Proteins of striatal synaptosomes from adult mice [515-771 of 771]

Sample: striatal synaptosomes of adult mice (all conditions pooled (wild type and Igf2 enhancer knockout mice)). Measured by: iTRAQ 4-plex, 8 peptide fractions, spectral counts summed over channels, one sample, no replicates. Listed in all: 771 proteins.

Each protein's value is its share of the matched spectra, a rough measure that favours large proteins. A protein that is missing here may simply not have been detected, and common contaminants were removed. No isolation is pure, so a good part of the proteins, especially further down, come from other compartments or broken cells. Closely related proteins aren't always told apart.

gene_or_accession	accession	protein_name	share (ppm)	annotated_in
Gnai2	P08752	Guanine nucleotide-binding protein G(i) subunit alpha-2	330	cytoplasm and cytoskeleton
Dnajc6	Q80TZ3	Auxilin	330	cytoplasmic vesicle and clathrin-coated vesicle
Park7	Q99LX0	Parkinson disease protein 7 homolog	300	cell membrane and cytoplasm
Septin6	Q9R1T4	Septin-6	300	cytoplasm and cytoskeleton
Rps3	P62908	Small ribosomal subunit protein uS3	300	cytoplasm and nucleus
NP_035775.1	NP_035775.1	mesotrypsin precursor	300	
Mcu	Q3UMR5	Calcium uniporter protein, mitochondrial	300	mitochondrion
Aldh6a1	Q9EQ20	Methylmalonate-semialdehyde/malonate-semialdehyde dehydrogenase [acylating], mitochondrial	300	mitochondrion
Atad3a	Q925I1	ATPase family AAA domain-containing protein 3A	300	mitochondrion
Kctd12	Q6WVG3	BTB/POZ domain-containing protein KCTD12	300	presynaptic cell membrane and postsynaptic cell membrane
Cttn	Q60598	Src substrate cortactin	300	cytoplasm and cytoskeleton
Dmxl2	Q8BPN8	DmX-like protein 2	300	cytoplasmic vesicle and secretory vesicle
Ndufb5	Q9CQH3	NADH dehydrogenase [ubiquinone] 1 beta subcomplex subunit 5, mitochondrial	300	mitochondrion
Ncan	P55066	Neurocan core protein	300	secreted
NP_001073854.1	NP_001073854.1	clathrin light chain A isoform b	300	
Nomo1	Q6GQT9	BOS complex subunit NOMO1	300	endoplasmic reticulum
Pals2	Q9JLB0	Protein PALS2	300	membrane
Rhoc/Rhoa	Q62159	Rho-related GTP-binding protein RhoC	300	cell membrane and cleavage furrow
Plxna1	P70206	Plexin-A1	300	cell membrane
Camk2d	Q6PHZ2	Calcium/calmodulin-dependent protein kinase type II subunit delta	300	cell membrane and sarcolemma
Tkt	P40142	Transketolase	300	
Arfgap1	Q9EPJ9	ADP-ribosylation factor GTPase-activating protein 1	300	cytoplasm and Golgi
P4hb	P09103	Protein disulfide-isomerase	300	endoplasmic reticulum and melanosome
Wfs1	P56695	Wolframin	300	endoplasmic reticulum and cytoplasmic vesicle
Ccdc127	Q3TC33	Coiled-coil domain-containing protein 127	300	
Cap2	Q9CYT6	Adenylyl cyclase-associated protein 2	300	cell membrane
Igsf21	Q7TNR6	Immunoglobulin superfamily member 21	300	postsynaptic cell membrane
Ngef	Q8CHT1	Ephexin-1	260	cytoplasm and membrane
Ap2a2	P17427	AP-2 complex subunit alpha-2	260	cell membrane and membrane
Rab1a	P62821	Ras-related protein Rab-1A	260	Golgi and endoplasmic reticulum
Arhgdia	Q99PT1	Rho GDP-dissociation inhibitor 1	260	cytoplasm
NP_001350679.1	NP_001350679.1	glutamate receptor ionotropic, NMDA 2B precursor	260	
Cntnap1	O54991	Contactin-associated protein 1	260	membrane and cell junction
Abcb8	Q9CXJ4	Mitochondrial potassium channel ATP-binding subunit	260	mitochondrion
Pcp4	P63054	Calmodulin regulator protein PCP4	260	
Slc12a2	P55012	Solute carrier family 12 member 2	260	basolateral cell membrane
Kif2a	P28740	Kinesin-like protein KIF2A	260	cytoplasm and cytoskeleton
Vps50	Q8CI71	Syndetin	260	recycling endosome and membrane
Cacna2d3	Q9Z1L5	Voltage-dependent calcium channel subunit alpha-2/delta-3	260	membrane
Ociad1	Q9CRD0	OCIA domain-containing protein 1	260	endosome
Stim1	P70302	Stromal interaction molecule 1	260	cell membrane and endoplasmic reticulum
Usp9x	P70398	Ubiquitin carboxyl-terminal hydrolase 9X	260	cytoplasm and cytosol
Slc32a1	O35633	Vesicular inhibitory amino acid transporter	260	cytoplasmic vesicle membrane and presynapse
Rps18	P62270	Small ribosomal subunit protein uS13	260	cytoplasm
Akap7	Q7TN79	A-kinase anchor protein 7 isoform gamma	260	nucleus and cytoplasm
Atp5mf	P56135	ATP synthase F(0) complex subunit f, mitochondrial	260	mitochondrion
Plpp3	Q99JY8	Phospholipid phosphatase 3	260	cell membrane and basolateral cell membrane
Gnas	Q6R0H7	Guanine nucleotide-binding protein G(s) subunit alpha isoforms XLas	260	cell membrane and apical cell membrane
Gna11	P21278	Guanine nucleotide-binding protein subunit alpha-11	260	cell membrane and cytoplasm
Ndufa6	Q9CQZ5	NADH dehydrogenase [ubiquinone] 1 alpha subcomplex subunit 6	260	mitochondrion
Pgm1	Q9D0F9	Phosphoglucomutase-1	260	cytoplasm
Cntn2	Q61330	Contactin-2	260	cell membrane
NP_659140.2	NP_659140.2	ganglioside-induced differentiation-associated protein 1-like 1	260	
Vat1l	Q80TB8	Synaptic vesicle membrane protein VAT-1 homolog-like	260	
Rufy3	Q9D394	Protein RUFY3	260	cytoplasm and endomembrane system
NP_001077424.1	NP_001077424.1	hemoglobin alpha, adult chain 2	260	
Lrpprc	Q6PB66	Leucine-rich PPR motif-containing protein, mitochondrial	260	mitochondrion and nucleus
XP_006524357.1	XP_006524357.1	proline-rich transmembrane protein 1 isoform X2	260	
Eef2	P58252	Elongation factor 2	260	cytoplasm and nucleus
Lancl1	O89112	Glutathione S-transferase LANCL1	260	cytoplasm and cell membrane
Rap1gds1	E9Q912	Rap1 GTPase-GDP dissociation stimulator 1	260	cytoplasm and cytosol
Gpx4	O70325	Phospholipid hydroperoxide glutathione peroxidase GPX4	260	mitochondrion and cytoplasm
Atl1	Q8BH66	Atlastin-1	230	endoplasmic reticulum and Golgi
Hapln1	Q9QUP5	Hyaluronan and proteoglycan link protein 1	230	secreted and extracellular space
Ndufb10	Q9DCS9	NADH dehydrogenase [ubiquinone] 1 beta subcomplex subunit 10	230	mitochondrion
Tecpr1	Q80VP0	Tectonin beta-propeller repeat-containing protein 1	230	cytoplasmic vesicle and autophagosome membrane
Chmp2a	Q9DB34	Charged multivesicular body protein 2a	230	late endosome membrane and cytoplasm
Gpx1	P11352	Glutathione peroxidase 1	230	cytoplasm and mitochondrion
Ppp2r2a	Q6P1F6	Serine/threonine-protein phosphatase 2A 55 kDa regulatory subunit B alpha isoform	230	
Hint1	P70349	Adenosine 5'-monophosphoramidase HINT1	230	cytoplasm and nucleus
NP_001138327.1	NP_001138327.1	liprin-alpha-4	230	
Atp6v1d	P57746	V-type proton ATPase subunit D	230	membrane and cytoplasmic vesicle
Psmd2	Q8VDM4	26S proteasome non-ATPase regulatory subunit 2	230	
Nsfl1c	Q9CZ44	NSFL1 cofactor p47	230	nucleus and Golgi
Phactr1	Q2M3X8	Phosphatase and actin regulator 1	230	cytoplasm and synapse
NP_062371.2	NP_062371.2	noelin isoform a precursor	230	
Pygb	Q8CI94	Glycogen phosphorylase, brain form	230	
Capzb	P47757	F-actin-capping protein subunit beta	230	cytoplasm and cytoskeleton
Cyld	Q80TQ2	Ubiquitin carboxyl-terminal hydrolase CYLD	230	cytoplasm and perinuclear region
Lingo1	Q9D1T0	Leucine-rich repeat and immunoglobulin-like domain-containing nogo receptor-interacting protein 1	230	cell membrane
Cox6a1	P43024	Cytochrome c oxidase subunit 6A1, mitochondrial	230	mitochondrion
Brsk1	Q5RJI5	Serine/threonine-protein kinase BRSK1	230	cytoplasm and nucleus
Aars1	Q8BGQ7	Alanine--tRNA ligase, cytoplasmic	230	cytoplasm and nucleus
XP_011241391.1	XP_011241391.1	nesprin-1 isoform X7	230	
Acsbg1	Q99PU5	Long-chain-fatty-acid--CoA ligase ACSBG1	230	cytoplasm and cytoplasmic vesicle
Rab5a	Q9CQD1	Ras-related protein Rab-5A	230	cell membrane and early endosome membrane
Me3	Q8BMF3	NADP-dependent malic enzyme, mitochondrial	230	mitochondrion
XP_006527267.1	XP_006527267.1	synaptotagmin-7 isoform X1	230	
Slc9a7	Q8BLV3	Sodium/hydrogen exchanger 7	230	Golgi and recycling endosome membrane
Dbnl	Q62418	Drebrin-like protein	230	cytoplasm and cytoskeleton
Gabrb2	P63137	Gamma-aminobutyric acid receptor subunit beta-2	230	postsynaptic cell membrane and cell membrane
Dpysl5	Q9EQF6	Dihydropyrimidinase-related protein 5	230	cytoplasm
Slc30a3	P97441	Probable proton-coupled zinc antiporter SLC30A3	230	cytoplasmic vesicle and secretory vesicle
Akr1a1	Q9JII6	Aldo-keto reductase family 1 member A1	230	cytoplasm and cytosol
Dnajc11	Q5U458	DnaJ homolog subfamily C member 11	230	mitochondrion
Grin1	P35438	Glutamate receptor ionotropic, NMDA 1	230	cell membrane and postsynaptic cell membrane
XP_006515614.1	XP_006515614.1	neurexin 3 isoform X9	230	
Gsk3a	Q2NL51	Glycogen synthase kinase-3 alpha	230	
Ap3b2	Q9JME5	AP-3 complex subunit beta-2	230	cytoplasmic vesicle and clathrin-coated vesicle membrane
NP_001344291.1	NP_001344291.1	serine/threonine-protein kinase PAK 1 isoform 2	230	
Rdh14	Q9ERI6	Retinol dehydrogenase 14	230	
Yars1	Q91WQ3	Tyrosine--tRNA ligase, cytoplasmic	230	cytoplasm and nucleus
Phyhip	Q8K0S0	Phytanoyl-CoA hydroxylase-interacting protein	230	
NP_001346140.1	NP_001346140.1	electrogenic sodium bicarbonate cotransporter 1 isoform d	230	
Pfn1	P62962	Profilin-1	230	cytoplasm and cytoskeleton
Ppp3r1	Q63810	Calcineurin subunit B type 1	230	cytoplasm and cytosol
Rtn3	Q9ES97	Reticulon-3	200	endoplasmic reticulum and Golgi
Cap1	P40124	Adenylyl cyclase-associated protein 1	200	cell membrane
Taldo1	Q93092	Transaldolase	200	nucleus and cytoplasm
Ctnnd1	P30999	Catenin delta-1	200	cell junction and adherens junction
Unc13a	Q4KUS2	Protein unc-13 homolog A	200	cytoplasm and cell membrane
Ppp3cb	P48453	Serine/threonine-protein phosphatase 2B catalytic subunit beta isoform	200	cytoplasm
Kifap3	P70188	Kinesin-associated protein 3	200	
Slc30a1	Q60738	Proton-coupled zinc antiporter SLC30A1	200	cell membrane and basolateral cell membrane
Plxnb2	B2RXS4	Plexin-B2	200	cell membrane
Rac1	P63001	Ras-related C3 botulinum toxin substrate 1	200	cell membrane and melanosome
Mtch2	Q791V5	Mitochondrial carrier homolog 2	200	mitochondrion
Fam171a2	A2A699	Protein FAM171A2	200	membrane
Ankrd63	A2ARS0	Ankyrin repeat domain-containing protein 63	200	
Hcn2	O88703	Potassium/sodium hyperpolarization-activated cyclic nucleotide-gated channel 2	200	cell membrane
Rab35	Q6PHN9	Ras-related protein Rab-35	200	cell membrane and membrane
Isca1	Q9D924	Iron-sulfur cluster assembly 1 homolog, mitochondrial	200	mitochondrion
Acadl	P51174	Long-chain specific acyl-CoA dehydrogenase, mitochondrial	200	mitochondrion
Ppp2ca	P63330	Serine/threonine-protein phosphatase 2A catalytic subunit alpha isoform	200	cytoplasm and nucleus
Pip4k2b	Q80XI4	Phosphatidylinositol 5-phosphate 4-kinase type-2 beta	200	endoplasmic reticulum and cell membrane
Myl6	Q60605	Myosin light polypeptide 6	200	
Ppp1ca	P62137	Serine/threonine-protein phosphatase PP1-alpha catalytic subunit	200	cytoplasm and nucleus
Qdpr	Q8BVI4	Dihydropteridine reductase	200	
Hyou1	Q9JKR6	Hypoxia up-regulated protein 1	200	endoplasmic reticulum
Gria1	P23818	Glutamate receptor 1	200	cell membrane and endoplasmic reticulum
Prkar1a	Q9DBC7	cAMP-dependent protein kinase type I-alpha regulatory subunit	200	cell membrane
Dnaja3	Q99M87	DnaJ homolog subfamily A member 3, mitochondrial	200	mitochondrion and cytoplasm
Snx1	Q9WV80	Sorting nexin-1	200	endosome membrane and Golgi
Ran	P62827	GTP-binding nuclear protein Ran	200	nucleus and cytoplasm
Nudt4	Q8R2U6	Diphosphoinositol polyphosphate phosphohydrolase 2	200	cytoplasm
Marcksl1	P28667	MARCKS-related protein	200	cytoplasm and cytoskeleton
XP_006526704.1	XP_006526704.1	serine/threonine-protein kinase MARK2 isoform X1	200	
Gria3	Q9Z2W9	Glutamate receptor 3	200	cell membrane and postsynaptic cell membrane
Rap1a	P62835	Ras-related protein Rap-1A	170	cell membrane and cell junction
NP_001074895.2	NP_001074895.2	disco-interacting protein 2 homolog C	170	
Ctbp1	O88712	C-terminal-binding protein 1	170	cytoplasm and nucleus
Entpd2	O55026	Ectonucleoside triphosphate diphosphohydrolase 2	170	cell membrane
Gja1	P23242	Gap junction alpha-1 protein	170	cell membrane and cell junction
Acadvl	P50544	Very long-chain specific acyl-CoA dehydrogenase, mitochondrial	170	mitochondrion
Htra2	Q9JIY5	Serine protease HTRA2, mitochondrial	170	mitochondrion
Ccdc51	Q3URS9	Mitochondrial potassium channel	170	mitochondrion
Erp29	P57759	Endoplasmic reticulum resident protein 29	170	endoplasmic reticulum and melanosome
Pcca	Q91ZA3	Propionyl-CoA carboxylase alpha chain, mitochondrial	170	mitochondrion
Ak4	Q9WUR9	Adenylate kinase 4, mitochondrial	170	mitochondrion
Atp1a4	Q9WV27	Sodium/potassium-transporting ATPase subunit alpha-4	170	cell membrane
Mapre3	Q6PER3	Microtubule-associated protein RP/EB family member 3	170	cytoplasm and cytoskeleton
Mtarc2	Q922Q1	Mitochondrial amidoxime reducing component 2	170	mitochondrion and peroxisome
Lactb	Q9EP89	Serine beta-lactamase-like protein LACTB, mitochondrial	170	mitochondrion
Coq9	Q8K1Z0	Ubiquinone biosynthesis protein COQ9, mitochondrial	170	mitochondrion
Fkbp1b	Q9Z2I2	Peptidyl-prolyl cis-trans isomerase FKBP1B	170	cytoplasm and sarcoplasmic reticulum
Strn	O55106	Striatin	170	cytoplasm and membrane
Nfs1	Q9Z1J3	Cysteine desulfurase	170	mitochondrion
Npepps	Q11011	Puromycin-sensitive aminopeptidase	170	cytoplasm and cytosol
Cbr1	P48758	Carbonyl reductase [NADPH] 1	170	cytoplasm
NP_001351133.1	NP_001351133.1	serine/threonine-protein phosphatase 2A 56 kDa regulatory subunit gamma isoform isoform e	170	
Kpnb1	P70168	Importin subunit beta-1	170	cytoplasm and nucleus
Begain	Q68EF6	Brain-enriched guanylate kinase-associated protein	170	cytoplasm and membrane
Hadhb	Q99JY0	Trifunctional enzyme subunit beta, mitochondrial	170	mitochondrion and endoplasmic reticulum
Cops8	Q8VBV7	COP9 signalosome complex subunit 8	170	cytoplasm and nucleus
XP_006532154.1	XP_006532154.1	voltage-dependent L-type calcium channel subunit beta-1 isoform X1	170	
Tom1l2	Q5SRX1	TOM1-like protein 2	170	
Actr1a	P61164	Alpha-centractin	170	cytoplasm and cytoskeleton
Rftn2	Q8CHX7	Raftlin-2	170	cell membrane
Cpne6	Q9Z140	Copine-6	170	cytoplasm and cell membrane
Tomm40	Q9QYA2	Mitochondrial import receptor subunit TOM40 homolog	170	mitochondrion
Hsd17b8	P50171	(3R)-3-hydroxyacyl-CoA dehydrogenase	170	mitochondrion
NP_115999.2	NP_115999.2	spectrin beta chain, non-erythrocytic 4 isoform sigma1	170	
Wdr7	Q920I9	WD repeat-containing protein 7	170	
Idh3g	P70404	Isocitrate dehydrogenase [NAD] subunit gamma 1, mitochondrial	170	mitochondrion
Gad2	P48320	Glutamate decarboxylase 2	170	cytoplasm and cytosol
Sh3kbp1	Q8R550	SH3 domain-containing kinase-binding protein 1	170	cytoplasm and cytoskeleton
Mccc2	Q3ULD5	Methylcrotonoyl-CoA carboxylase beta chain, mitochondrial	170	mitochondrion
NP_001003824.1	NP_001003824.1	potassium voltage-gated channel subfamily KQT member 2 isoform 2	170	
Rap1gap	A2ALS5	Rap1 GTPase-activating protein 1	130	Golgi
Dagla	Q6WQJ1	Diacylglycerol lipase-alpha	130	cell membrane and cell projection
Lpcat4	Q6NVG1	Lysophospholipid acyltransferase LPCAT4	130	endoplasmic reticulum
XP_006521955.1	XP_006521955.1	immunoglobulin superfamily member 11 isoform X1	130	
NP_001121558.2	NP_001121558.2	ankyrin repeat and sterile alpha motif domain-containing protein 1B isoform 1	130	
Pccb	Q99MN9	Propionyl-CoA carboxylase beta chain, mitochondrial	130	mitochondrion
Acot9/Acot10	Q9R0X4	Acyl-coenzyme A thioesterase 9, mitochondrial	130	mitochondrion
NP_001346603.1	NP_001346603.1	liprin-alpha-2 isoform 5	130	
Gucy1b1	O54865	Guanylate cyclase soluble subunit beta-1	130	cytoplasm
XP_017175924.1	XP_017175924.1	sodium/potassium/calcium exchanger 2 isoform X5	130	
XP_011246712.1	XP_011246712.1	adhesion G protein-coupled receptor L1 isoform X1	130	
Thnsl1	Q8BH55	Threonine synthase-like 1	130	
Hip1r	Q9JKY5	Huntingtin-interacting protein 1-related protein	130	cytoplasm and perinuclear region
Pafah1b1	P63005	Platelet-activating factor acetylhydrolase IB subunit beta	130	cytoplasm and cytoskeleton
Cndp2	Q9D1A2	Cytosolic non-specific dipeptidase	130	cytoplasm
Timm29	Q8BGX2	Mitochondrial import inner membrane translocase subunit Tim29	130	mitochondrion
Tanc2	A2A690	Protein TANC2	130	cell projection and dendritic spine
Bola2	Q8BGS2	BolA-like protein 2	130	cytoplasm and nucleus
Acsf2	Q8VCW8	Medium-chain acyl-CoA ligase ACSF2, mitochondrial	130	mitochondrion
Astn1	Q61137	Astrotactin-1	130	cell membrane and perikaryon
XP_017173855.1	XP_017173855.1	peripheral plasma membrane protein CASK isoform X7	130	
Actr1b	Q8R5C5	Beta-centractin	130	cytoplasm and cytoskeleton
Ppm1h	Q3UYC0	Protein phosphatase 1H	130	nucleus and cytoplasm
Prkacb	P68181	cAMP-dependent protein kinase catalytic subunit beta	130	cytoplasm and cell membrane
Cacna2d2	Q6PHS9	Voltage-dependent calcium channel subunit alpha-2/delta-2	130	membrane
Mical3	Q8CJ19	[F-actin]-monooxygenase MICAL3	130	cytoplasm and cell cortex
Add2	Q9QYB8	Beta-adducin	130	cytoplasm and cytoskeleton
Adck1	Q9D0L4	AarF domain-containing protein kinase 1	130	mitochondrion
Cdh2	P15116	Cadherin-2	130	cell membrane and sarcolemma
S1pr1	O08530	Sphingosine 1-phosphate receptor 1	130	cell membrane and endosome
Rab4a	P56371	Ras-related protein Rab-4A	130	membrane and cytoplasm
Gsr	P47791	Glutathione reductase, mitochondrial	130	mitochondrion and cytoplasm
Rpsa	P14206	Small ribosomal subunit protein uS2	130	cell membrane and cytoplasm
Clybl	Q8R4N0	Citramalyl-CoA lyase, mitochondrial	130	mitochondrion
Emc2	Q9CRD2	ER membrane protein complex subunit 2	130	endoplasmic reticulum
Rab21	P35282	Ras-related protein Rab-21	130	endoplasmic reticulum and Golgi
Snx2	Q9CWK8	Sorting nexin-2	99	early endosome membrane and cell projection
XP_006520332.1	XP_006520332.1	brain-specific angiogenesis inhibitor 1 isoform X1	99	
Vps13a	Q5H8C4	Intermembrane lipid transfer protein VPS13A	99	mitochondrion and endoplasmic reticulum
Wasf1	Q8R5H6	Actin-binding protein WASF1	99	cytoplasm and cytoskeleton
Calcoco1	Q8CGU1	Calcium-binding and coiled-coil domain-containing protein 1	99	cytoplasm and nucleus
NP_061352.2	NP_061352.2	inositol monophosphatase 1 isoform 1	99	
Prkaca	P05132	cAMP-dependent protein kinase catalytic subunit alpha	99	cytoplasm and cell membrane
Csrp1	P97315	Cysteine and glycine-rich protein 1	99	nucleus
Ubxn4	Q8VCH8	UBX domain-containing protein 4	99	endoplasmic reticulum and nucleus
NP_001185753.1	NP_001185753.1	amyloid-beta A4 protein isoform 3 precursor	99	
NP_001281078.1	NP_001281078.1	kinesin-like protein KIF1A isoform c	99	
Dact3	Q0PHV7	Dapper homolog 3	99	
Sbf1	Q6ZPE2	Myotubularin-related protein 5	99	cytoplasm and perinuclear region
St13	Q99L47	Hsc70-interacting protein	99	cytoplasm
Vapa	Q9WV55	Vesicle-associated membrane protein-associated protein A	99	endoplasmic reticulum and cell membrane
Git1	Q68FF6	ARF GTPase-activating protein GIT1	99	cytoplasm and presynapse
XP_006518665.1	XP_006518665.1	calcium-activated potassium channel subunit alpha-1 isoform X9	99	
NP_001171167.1	NP_001171167.1	actin-binding LIM protein 2 isoform 1	99	
Ryr3	A2AGL3	Ryanodine receptor 3	99	sarcoplasmic reticulum membrane
Hspa2	P17156	Heat shock-related 70 kDa protein 2	99	cytoplasm and cytoskeleton
Gnb4	P29387	Guanine nucleotide-binding protein subunit beta-4	99	
Gfap	P03995	Glial fibrillary acidic protein	99	cytoplasm
Aldh9a1	Q9JLJ2	4-trimethylaminobutyraldehyde dehydrogenase	99	cytoplasm and cytosol
Ptprz1	B9EKR1	Receptor-type tyrosine-protein phosphatase zeta	99	cell membrane and secreted
Septin9	Q80UG5	Septin-9	99	cytoplasm and cytoskeleton
Arhgap1	Q5FWK3	Rho GTPase-activating protein 1	99	cytoplasm
Adgrb2	Q8CGM1	Adhesion G protein-coupled receptor B2	99	cell membrane and secreted
NP_001258727.1	NP_001258727.1	protocadherin-9 isoform b precursor	99	
Pdpk1	Q9Z2A0	3-phosphoinositide-dependent protein kinase 1	99	cytoplasm and nucleus
Dnajb4	Q9D832	DnaJ homolog subfamily B member 4	99	cytoplasm and cell membrane
Aldh1l1	Q8R0Y6	Cytosolic 10-formyltetrahydrofolate dehydrogenase	99	cytoplasm and cytosol
Atp6v0c	P63082	V-type proton ATPase 16 kDa proteolipid subunit c	99	cytoplasmic vesicle and clathrin-coated vesicle membrane
Kif5b	Q61768	Kinesin-1 heavy chain	99	cytoplasm and cytoskeleton
Kif5c	P28738	Kinesin heavy chain isoform 5C	99	cytoplasm and cytoskeleton
Fkbp4	P30416	Peptidyl-prolyl cis-trans isomerase FKBP4	99	cytoplasm and cytosol
Purb	O35295	Transcriptional regulator protein Pur-beta	99	nucleus
Scp2	P32020	Sterol carrier protein 2	99	cytoplasm and peroxisome
Slc1a4	O35874	Neutral amino acid transporter A	99	membrane and melanosome
Pdk3	Q922H2	[Pyruvate dehydrogenase (acetyl-transferring)] kinase isozyme 3, mitochondrial	99	mitochondrion
Hibch	Q8QZS1	3-hydroxyisobutyryl-CoA hydrolase, mitochondrial	99	mitochondrion
Cadm4	Q8R464	Cell adhesion molecule 4	99	membrane
Slc10a4	Q3UEZ8	Sodium/bile acid cotransporter 4	99	cell membrane
XP_006526434.1	XP_006526434.1	E3 ubiquitin-protein ligase NEDD4-like isoform X2	99	